== ADK Adenosine kinase in Bos taurus ==

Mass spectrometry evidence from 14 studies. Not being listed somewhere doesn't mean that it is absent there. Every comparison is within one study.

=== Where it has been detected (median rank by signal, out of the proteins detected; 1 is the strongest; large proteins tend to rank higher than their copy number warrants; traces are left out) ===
submandibular gland  #250 of 3100 (1 study)
kidney  #610 of 5200 (1 study)
rumen epithelium  #580 of 3000 (1 study)
cumulus cells  #800 of 2100 (1 study)
vitreous humor  #600 of 1200 (1 study)
testis  #1200 of 4400 (1 study)
MDBK cells  #1200 of 3100 (1 study)
MDBK cells (Bos taurus with Caprine alphaherpesvirus 1)  #1200 of 3100 (1 study)
corpus luteum  #970 of 1700 (1 study)
anterior pituitary  #1500 of 3800 (1 study)
peripheral blood lymphocytes  #1300 of 1900 (1 study)
blastocyst  #1500 of 2300 (1 study)
granulosa cells  #2300 of 4100 (1 study)
arcuate nucleus  #2500 of 4300 (1 study)
myoblasts  #3100 of 4800 (1 study)

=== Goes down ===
primary bovine myoblast lines derived from skeletal muscle and expanded in culture | conventional differentiation medium vs undifferentiated myoblasts in myoblast medium | 1.6-fold (n=2)